== Caenorhabditis elegans laf-1 (ATP-dependent RNA helicase laf-1) ==

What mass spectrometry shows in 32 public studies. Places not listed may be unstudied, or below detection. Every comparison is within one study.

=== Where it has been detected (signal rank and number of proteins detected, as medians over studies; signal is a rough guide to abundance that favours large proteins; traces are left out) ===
gonad [#260 of 2500 (1 study)]
whole animal [#350 of 4300 (5 studies, 250 to 500)]
young adult [#290 of 3000 (4 studies, 220 to 690)]
L4 larva [#450 of 3800 (2 studies, 300 to 600)]
embryo [#360 of 1900 (1 study)]
whole organism [#550 of 4100 (6 studies, 360 to 680)]
whole body [#610 of 5100 (7 studies, 480 to 1100)]
intestine [#410 of 2100 (1 study)]
germline [#250 of 720 (1 study)]
adult worm [#460 of 2100 (1 study)]
larva [#690 of 3300 (1 study)]
whole worm [#850 of 1400 (1 study)]
dauer larva [#1500 of 3100 (1 study)]

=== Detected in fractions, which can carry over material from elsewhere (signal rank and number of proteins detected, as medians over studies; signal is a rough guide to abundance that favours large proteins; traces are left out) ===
whole animal, insoluble fraction [#260 of 3900 (1 study)]
L4 larva, mitochondria [#500 of 5900 (1 study)]
whole animal, polysomes [#680 of 2900 (1 study)]
whole-animal lysate, insoluble fraction [#680 of 2700 (1 study)]

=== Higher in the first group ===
L3 larvae (exiting dauer) vs dauer larvae [whole daf-2(e1370) mutant Caenorhabditis elegans larvae]: 4.4× (n=3)
added Hsp16.2 vs no added chaperone [insoluble fraction of lysate from non-synchronized hsp-17 deletion Caenorhabditis elegans heated at 37 °C]: 2× (n=4)

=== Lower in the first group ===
adult day 10 vs adult day 1 [single whole adult Caenorhabditis elegans worms]: 1.8× (n=10)
adult day 5 vs adult day 1 [single whole adult Caenorhabditis elegans worms]: 2.1× (n=11)
day 6 vs day 0, wild type [insoluble protein aggregates from Caenorhabditis elegans]: 1.6× (n=3)
added Hsp17 vs no added chaperone [soluble fraction of lysate from non-synchronized hsp-17 deletion Caenorhabditis elegans heated at 37 °C]: 1.5× (n=4)
day 5 vs day 1 of adulthood, wild type [whole adult C. elegans worms]: 1.8× (n=4)
day 15 vs day 1 of adulthood, wild type [whole adult C. elegans worms]: 2× (n=4)

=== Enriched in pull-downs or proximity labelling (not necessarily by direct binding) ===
gld-1::gfp mRNA pulldown vs no-target control [RNA pull-downs from UV-crosslinked young adult Caenorhabditis elegans lysates]: quantified only in gld-1::gfp mRNA (n=3)
UV-crosslinked vs non-crosslinked oligo(dT) capture, wild type [oligo(dT) pull-downs from young adult wild-type Caenorhabditis elegans worms]: 11× (n=2)
UV-crosslinked vs non-crosslinked oligo(dT) capture, vhl-1(ok161) mutant [oligo(dT) pull-downs from young adult vhl-1(ok161) mutant Caenorhabditis elegans worms]: 9× (n=2)